BPNT2, Golgi-resident adenosine 3',5'-bisphosphate 3'-phosphatase, Homo sapiens [Q9NX62] (entries 1 to 256 of 768)

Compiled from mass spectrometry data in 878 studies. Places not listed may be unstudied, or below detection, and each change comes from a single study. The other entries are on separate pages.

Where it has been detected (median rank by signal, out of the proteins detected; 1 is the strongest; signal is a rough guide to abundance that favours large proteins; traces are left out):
* fibroblasts (Homo sapiens with Human betaherpesvirus 5): #260 of 6900 (1 study)
* lung microvascular endothelial cells: #310 of 4600 (1 study)
* PEO1 cells: #490 of 6300 (1 study)
* head and neck squamous cell carcinoma tumor: #620 of 9200 (1 study)
* SEM cells: #760 of 8100 (1 study)
* OV231 cells: #840 of 7200 (1 study)
* proximal tubular epithelial cells: #820 of 6400 (1 study)
* OVCAR-3 cells: #990 of 8700 (2 studies, 470 to 1500)
* TT cells: #970 of 8100 (1 study)
* cerebrospinal fluid: #330 of 860 (23 studies, middle half 280 to 410)
* BT-474 cells: #1100 of 7700 (2 studies, 740 to 1400)
* HLE-B3 cells: #860 of 4600 (1 study)
* cultured adipocytes: #1000 of 6000 (1 study)
* JHOC-5 cells: #1100 of 6900 (2 studies, 980 to 1200)
* NIH:OVCAR-3 cells: #950 of 4900 (1 study)
* SNU-C5 cells (Homo sapiens with Escherichia coli): #1300 of 9100 (1 study)
* bone marrow stromal stem cells: #840 of 3700 (1 study)
* placenta barrier model: #1200 of 7000 (1 study)
* KURAMOCHI cells: #1100 of 5100 (1 study)
* cholangiocytes: #1300 of 7500 (1 study)
* SNU-C5 cells: #1300 of 8000 (1 study)
* granulosa cells: #960 of 4000 (4 studies, 850 to 1500)
* IMR-90 cells: #1300 of 7500 (1 study)
* gingival fibroblasts (Homo sapiens with Human alphaherpesvirus 1): #1100 of 5200 (1 study)
* 1411H cells: #730 of 2100 (1 study)
* lentoid bodies: #1500 of 8700 (1 study)
* NCI-H1568 cells: #1400 of 7200 (1 study)
* iPSC-derived cardioids: #1100 of 4600 (1 study)
* vitreous humor: #390 of 560 (1 study)
* aqueous humor: #640 of 1500 (2 studies, 440 to 860)
* ES-2 cells: #1200 of 4800 (1 study)
* HPAC cells: #1300 of 6100 (1 study)
* SK-OV-3 cells: #1200 of 4900 (2 studies, 1000 to 1400)
* KMS-34 cells: #1200 of 4700 (1 study)
* midbrain organoids: #1400 of 6300 (1 study)
* bile duct: #1200 of 4600 (1 study)
* 451Lu cells: #1100 of 4000 (1 study)
* OV81.2 cells: #1500 of 7200 (1 study)
* Ishikawa cells: #1300 of 5400 (2 studies, 1100 to 1500)
* prostate cancer cells: #1500 of 7100 (3 studies, 300 to 2000)
* adipocytes: #1100 of 3700 (2 studies, 980 to 1200)
* BT-549 cells: #1500 of 7000 (3 studies, 860 to 2300)
* valve interstitial cells: #1600 of 7600 (1 study)
* prostate cancer organoids: #1500 of 7100 (1 study)
* pancreatic neuroendocrine neoplasm: #1500 of 7000 (1 study)
* KM12SM cells: #1500 of 6700 (1 study)
* bone marrow mesenchymal stem cells: #1400 of 5500 (2 studies, 1100 to 1700)
* fibroblasts: #1400 of 5700 (6 studies, 360 to 2700)
* astrocytes (Homo sapiens with Human immunodeficiency virus 1 with Severe acute respiratory syndrome coronavirus 2): #1400 of 5600 (1 study)
* glioblastoma primary cells: #1100 of 3200 (1 study)
* OKF6/TERT1 cells: #1200 of 4100 (1 study)
* iPSC-derived endothelial cells: #1600 of 6700 (1 study)
* induced hepatocytes: #1500 of 5900 (1 study)
* MRC-5 cells (Homo sapiens with Simian adenovirus Y25 with Severe acute respiratory syndrome coronavirus 2): #1500 of 5900 (1 study)
* astrocytes (Homo sapiens with Severe acute respiratory syndrome coronavirus 2): #1400 of 5600 (1 study)
* hepatic stellate cells: #1600 of 6400 (1 study)
* Merkel cell carcinoma xenograft tumor (Homo sapiens with Mus musculus): #2000 of 11000 (1 study)
* CaOV3 cells: #1400 of 5000 (1 study)
* AC16 cells: #1600 of 6500 (2 studies, 1500 to 1600)
* KYSE-270 cells: #1800 of 8300 (1 study)
* MRC-5 cells: #1500 of 5900 (1 study)
* hESC-derived organoids: #1700 of 7200 (1 study)
* IGROV1 cells: #1500 of 5200 (1 study)
* U-87 MG cells: #1800 of 7900 (2 studies, 1400 to 2200)
* A549 cells (Homo sapiens with Human adenovirus C serotype 5): #1500 of 5600 (1 study)
* amniotic fluid cells: #960 of 2200 (2 studies, 540 to 1400)
* LPS141 cells: #1700 of 6600 (1 study)
* KM12C cells: #1700 of 6800 (1 study)
* UM-UC-3 cells: #1500 of 5200 (1 study)
* MOLM-13 cells: #1800 of 7600 (2 studies, 1300 to 2300)
* A549 cells (Homo sapiens with Simian adenovirus Y25 with Severe acute respiratory syndrome coronavirus 2): #1700 of 6400 (1 study)
* osteoblasts: #1800 of 7100 (1 study)
* NCI-H660 cells: #2000 of 9500 (1 study)
* fibroblasts (Homo sapiens with Murine respirovirus): #1800 of 7300 (1 study)
* pericytes (Homo sapiens with Human immunodeficiency virus 1 with Severe acute respiratory syndrome coronavirus 2): #1700 of 6500 (1 study)
* BJ fibroblasts: #1100 of 2500 (1 study)
* astrocytes: #1600 of 5600 (1 study)
* MelJuSo cells: #1500 of 5000 (2 studies)
* T47D cells: #1400 of 4700 (6 studies, 1000 to 1800)
* fibroblasts (Homo sapiens with human cytomegalovirus): #1700 of 6600 (1 study)
* SKOV3-IP1 cells: #1700 of 6300 (1 study)
* adipose-derived stem cells: #1200 of 3100 (1 study)
* 143B cells: #1500 of 4500 (1 study)
* SK-MEL-28 cells: #1800 of 7000 (2 studies)
* RPE1 cells: #1500 of 5100 (2 studies, 1100 to 2000)
* pancreatic duct-like organoids: #1400 of 4200 (1 study)
* Hs 578T cells: #1600 of 5600 (2 studies, 1100 to 2200)
* cancer-associated fibroblasts: #1800 of 6700 (2 studies, 1200 to 2400)
* EGI-1 cells: #1700 of 5800 (1 study)
* pericytes (Homo sapiens with Severe acute respiratory syndrome coronavirus 2): #1800 of 6500 (1 study)
* N/TERT-1 keratinocytes: #1900 of 6900 (1 study)
* EBC-1 cells: #1600 of 5000 (2 studies, 1500 to 1600)
* temporal artery: #1400 of 4200 (1 study)
* bone marrow plasma cells: #1600 of 4900 (2 studies, 910 to 2200)
* HepAD38 cells: #1500 of 4400 (1 study)
* A375 cells: #1700 of 5900 (14 studies, middle half 1300 to 2100)
* OPM-2 cells: #2000 of 8100 (1 study)
* H1944 cells: #1200 of 2700 (1 study)
* trophectoderm-like cells: #2100 of 8600 (1 study)
* colorectal tumor: #2300 of 10000 (1 study)
* A673 cells: #1800 of 5900 (2 studies, 1400 to 2100)
* A-498 cells: #2000 of 7400 (1 study)
* COR-L24 cells: #2100 of 8500 (1 study)
* DU145 cells: #1800 of 6200 (2 studies, 1400 to 2200)
* WM239A cells: #1900 of 7200 (1 study)
* HFFF2 cells: #1900 of 6700 (1 study)
* pericytes: #1900 of 6500 (1 study)
* HT-1080 cells: #1600 of 5000 (5 studies, 1200 to 2100)
* hTERT RPE-1 cells: #2000 of 7100 (3 studies, 1700 to 4200)
* 22Rv1 cells: #1800 of 6000 (5 studies, 1200 to 2800)
* renal proximal tubular epithelial cells: #2000 of 7500 (1 study)
* HFFF2 cells (Homo sapiens with Human betaherpesvirus 5): #1900 of 6800 (1 study)
* craniopharyngioma: #1400 of 3600 (1 study)
* 3D bone model: #1400 of 3300 (1 study)
* gastric cancer cell lines: #2000 of 7500 (1 study)
* cartilage chondrocytes: #1300 of 3100 (1 study)
* T24 cells: #2100 of 7700 (2 studies, 2000 to 2100)
* colon goblet cells: #1900 of 6800 (1 study)
* T-ALL cells: #2000 of 7500 (1 study)
* testis: #1800 of 5700 (1 study)
* renal proximal tubular epithelial cells (Homo sapiens with BK polyomavirus): #2000 of 7500 (1 study)
* HK-2 cells (Homo sapiens with Severe acute respiratory syndrome coronavirus 2): #1600 of 4300 (1 study)
* glioma stem cells: #2200 of 8500 (2 studies, 1600 to 2800)
* Huh7 cells (Homo sapiens with Severe acute respiratory syndrome coronavirus 2): #1800 of 5900 (2 studies, 1800 to 1900)
* MFM223 and MDA-MB-231 cells: #2000 of 6900 (1 study)
* SCaBER cells: #1800 of 5400 (1 study)
* tumor-associated macrophages: #1600 of 4700 (2 studies, 1100 to 2200)
* cytotrophoblast progenitor cells: #1300 of 2900 (1 study)
* A375R cells: #1800 of 5600 (1 study)
* EA.hy926 cells: #2100 of 7900 (2 studies, 1900 to 2400)
* HFF-1 cells (Homo sapiens with Human betaherpesvirus 5): #1700 of 5100 (1 study)
* iPSC-derived cardiac cells: #2000 of 6800 (1 study)
* HMC3 cells: #2200 of 8100 (2 studies, 1200 to 3200)
* white matter: #2000 of 6900 (1 study)
* iPSC-derived cardiomyocytes: #1900 of 6100 (6 studies, 1200 to 2800)
* LNCaP cells: #1900 of 6000 (7 studies, 1200 to 2900)
* HFF-1 cells: #1700 of 4700 (4 studies, 1100 to 2100)
* glioblastoma cells: #1800 of 5400 (4 studies, 750 to 2400)
* HUVEC: #2000 of 6500 (5 studies, 1200 to 2400)
* limbal epithelial stem cells: #1600 of 4100 (1 study)
* colon organoids: #2100 of 7500 (1 study)
* OCI cells: #1300 of 2900 (1 study)
* Flp-In 293 cells: #2200 of 7700 (1 study)
* SU.86.86 cells: #2200 of 7900 (1 study)
* CuFi-5 cells: #1500 of 3700 (1 study)
* iPSC-derived macrophages: #2100 of 7200 (2 studies, 1800 to 2500)
* dermal fibroblasts: #1800 of 5300 (10 studies, middle half 1600 to 2100)
* RD cells: #2200 of 7700 (2 studies, 2000 to 2400)
* occipital artery: #1600 of 4200 (1 study)
* retinal pigment epithelium: #2100 of 7100 (1 study)
* MNT-1 cells: #1900 of 5800 (2 studies, 1400 to 2500)
* transplanted colon organoids: #1700 of 4700 (1 study)
* MCF10A cells: #2100 of 6800 (6 studies, 1600 to 2800)
* AMO-1 cells: #1600 of 3900 (2 studies, 990 to 2200)
* RH36 cells: #1700 of 4300 (1 study)
* giant cell tumor of bone cells: #2100 of 7000 (1 study)
* SiHa cells (Homo sapiens with Human papillomavirus type 16): #1600 of 3900 (1 study)
* cardiac fibroblasts: #1600 of 3900 (1 study)
* AGS cells: #1900 of 5300 (3 studies, 1800 to 2000)
* iPSC-derived astrocytes (Homo sapiens with JC polyomavirus): #2200 of 7600 (1 study)
* liver metastasis: #2200 of 7000 (1 study)
* bone marrow mesenchymal progenitor cells: #1500 of 3500 (1 study)
* lymphoma cell lines: #2500 of 9100 (1 study)
* SK-MEL-147 cells: #2300 of 8000 (1 study)
* liver sinusoidal endothelial cells: #2100 of 6800 (1 study)
* pancreatic stellate cells: #1700 of 4200 (1 study)
* mammary xenograft tumor (Homo sapiens with Mus musculus): #2300 of 8100 (1 study)
* Ewing sarcoma xenograft tumors (Homo sapiens with Mus musculus): #2000 of 5600 (1 study)
* 1321N1 cells: #2700 of 11000 (1 study)
* RT-112 cells: #1300 of 2600 (1 study)
* umbilical vein endothelial cells: #2000 of 5900 (3 studies, 1800 to 2800)
* A549 cells (Homo sapiens with Severe acute respiratory syndrome coronavirus 2): #1800 of 4500 (3 studies, 1600 to 3000)
* GSC456 glioblastoma stem cells: #2200 of 7000 (1 study)
* OVSAHO cells: #1900 of 5000 (1 study)
* enteroids: #2100 of 6300 (1 study)
* urothelial cells: #2300 of 7500 (1 study)
* Huh7 cells: #2200 of 7200 (11 studies, middle half 1600 to 2500)
* pancreatic β-like cell spheroids: #1300 of 2400 (1 study)
* SW1990 cells: #2200 of 7000 (1 study)
* KM12L4a cells: #2000 of 5600 (1 study)
* intestinal organoid monolayers (Homo sapiens with microbial community): #2100 of 6300 (1 study)
* NCI-H1975 cells: #2400 of 7900 (1 study)
* articular chondrocytes: #2300 of 7200 (1 study)
* MDA-MB-231-LM2 cells: #2000 of 5600 (1 study)
* osteosarcoma cells: #2300 of 7100 (1 study)
* blood outgrowth endothelial cells: #2500 of 8300 (1 study)
* NB1 cells: #2500 of 8300 (2 studies, 2300 to 2700)
* AC16 cells (Homo sapiens with Severe acute respiratory syndrome coronavirus 2): #1800 of 4400 (1 study)
* urothelial cells (Homo sapiens with BK polyomavirus): #2300 of 7500 (1 study)
* Panc 10.05 cells: #2000 of 5500 (1 study)
* HFF-1 cells (Homo sapiens with Monkeypox virus): #1500 of 3000 (1 study)
* skeletal muscle fibers: #1500 of 3200 (1 study)
* prefrontal cortex: #2500 of 8500 (1 study)
* exocrine pancreas: #2100 of 5800 (2 studies, 910 to 3200)
* sperm: #1900 of 5000 (3 studies, 1900 to 3400)
* U2OS cells: #2200 of 6400 (15 studies, middle half 2100 to 2400)
* UPMM3 cells: #1600 of 3200 (1 study)
* OE19 cells: #1600 of 3200 (1 study)
* dermal lymphatic endothelial cells: #1900 of 4600 (1 study)
* HEK293T cells (Homo sapiens with Severe acute respiratory syndrome coronavirus 2): #2000 of 5200 (1 study)
* aortic endothelial cells: #2200 of 6100 (2 studies, 1900 to 2400)
* HEK293 Flp-In cells: #2500 of 8400 (1 study)
* liver endothelial cells: #2500 of 8400 (1 study)
* CD4+ T cells: #2400 of 7700 (1 study)
* Ewing sarcoma cells: #2400 of 7300 (1 study)
* LP-1 cells: #2500 of 8100 (1 study)
* brain endothelial cells: #2600 of 8500 (1 study)
* embryoid bodies: #1900 of 4700 (1 study)
* VCaP cells: #2200 of 6300 (2 studies, 1300 to 3100)
* A549-ACE2 cells: #2100 of 5700 (3 studies, 1900 to 3000)
* cultured cancer cells: #2500 of 8300 (1 study)
* NUGC-4 cells: #1300 of 2300 (1 study)
* stratum corneum: #1700 of 3500 (1 study)
* A549-ACE2 cells (Homo sapiens with Severe acute respiratory syndrome coronavirus 2): #2100 of 5700 (3 studies, 2100 to 2800)
* Tig120 fibroblasts: #1600 of 3500 (1 study)
* iPS cells: #2300 of 6700 (2 studies, 2200 to 2300)
* DLD-1 cells: #2300 of 6600 (5 studies, 1700 to 3900)
* urothelial tumor cells: #1700 of 3700 (1 study)
* monocyte-derived macrophages: #2100 of 5700 (6 studies, 1200 to 3700)
* HAP1 cells: #2400 of 7100 (10 studies, middle half 1900 to 2600)
* kidney endothelial cells: #2600 of 8500 (1 study)
* iPSC-derived neuronal cells: #2500 of 7600 (1 study)
* pancreatic tumor: #2600 of 8200 (2 studies, 2500 to 2700)
* meibomian gland carcinoma cells: #1700 of 3800 (1 study)
* MV4-11 cells: #2300 of 6700 (5 studies, 1800 to 3100)
* metastatic pancreatic ductal adenocarcinoma tumor: #2400 of 7000 (1 study)
* GAMG cells: #2400 of 7000 (2 studies, 2300 to 2400)
* neural stem cells: #2600 of 8400 (2 studies, 2100 to 3100)
* dentate gyrus: #2000 of 4900 (1 study)
* LS180 cells: #3000 of 11000 (1 study)
* SK-BR-3 cells: #2100 of 5600 (3 studies, 1200 to 2100)
* tumor pericytes: #2100 of 5600 (1 study)
* SF188 cells: #1500 of 2800 (1 study)
* SCC61 cells: #1600 of 3300 (1 study)
* intestinal epithelial cell monolayers: #2100 of 5500 (1 study)
* bladder cancer cell lines: #2000 of 4900 (1 study)
* low-grade serous ovarian carcinoma cell lines: #2100 of 5500 (1 study)
* HepG2 cells: #2400 of 7000 (16 studies, middle half 2000 to 3100)
* OECM-1 cells: #2400 of 6700 (1 study)
* HFFF-TERT fibroblasts (Homo sapiens with Vaccinia virus): #2400 of 6900 (2 studies, 1800 to 3000)
* RKO cells: #2300 of 6500 (6 studies, 2100 to 3600)
* mesangial cells: #2400 of 6800 (1 study)
* lung tumor: #2400 of 6800 (2 studies, 1900 to 2900)
* A431 cells: #2600 of 7900 (3 studies, 2300 to 3000)
* SW1463 cells: #2700 of 8600 (1 study)
* hepatic progenitor cells: #1700 of 3400 (1 study)
* HFE145 cells: #1400 of 2400 (1 study)
* 1BR3-hTERT cells: #2500 of 7400 (1 study)
* U251 cells: #2400 of 6600 (2 studies, 1900 to 2800)
* HSMM-C3 cells: #1900 of 4100 (1 study)
* BEAS-2B cells: #2100 of 5200 (2 studies, 1100 to 3100)
* UPMM2 cells: #1600 of 3000 (1 study)
* A549 cells (Homo sapiens with Influenza A virus): #2500 of 7100 (4 studies, 2300 to 2700)
* iPSC-derived myoblasts: #2200 of 5700 (1 study)
* cancer cell lines: #2500 of 6900 (2 studies, 2000 to 2900)
* OMM2.3 cells: #1700 of 3300 (1 study)